# lox7 (Lipoxygenase), Glycine max

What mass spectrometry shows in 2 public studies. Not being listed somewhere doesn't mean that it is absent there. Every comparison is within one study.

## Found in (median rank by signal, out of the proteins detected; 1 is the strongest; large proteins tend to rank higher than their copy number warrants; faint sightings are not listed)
- radicle — rank 320 of 3100 (1 study)
- leaf — rank 1200 of 1900 (1 study)

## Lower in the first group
- 50 mM CaCl2 vs water — radicles of germinating soybean seeds — 8× (n=3)